PAIP1, Poly(A) binding protein interacting protein 1 in Sus scrofa

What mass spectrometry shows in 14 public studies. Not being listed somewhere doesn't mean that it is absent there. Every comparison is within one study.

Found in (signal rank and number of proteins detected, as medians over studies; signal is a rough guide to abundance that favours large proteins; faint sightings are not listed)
fermented sausage (Sus scrofa with Lactococcus lactis)  #800 of 1900 (1 study)
pancreatic ductal organoids  #1700 of 8300 (1 study)
skeletal muscle  #1500 of 3000 (1 study)
heart left ventricle  #1700 of 3500 (1 study)
longissimus dorsi muscle  #2200 of 5100 (1 study)
liver  #2300 of 5600 (1 study)
lung  #2500 of 6100 (1 study)
caudate nucleus  #2400 of 5100 (1 study)
cerebral cortex  #2300 of 4600 (1 study)
pituitary gland  #3000 of 6400 (1 study)
pancreas  #3000 of 6500 (2 studies, 2700 to 3400)
lung  #2800 of 4600 (1 study)
right ventricle  #3000 of 5000 (1 study)
right atrium  #3200 of 5200 (1 study)
left ventricle  #3300 of 5000 (1 study)
left atrium  #3500 of 5200 (1 study)
endometrium  #3600 of 5100 (1 study)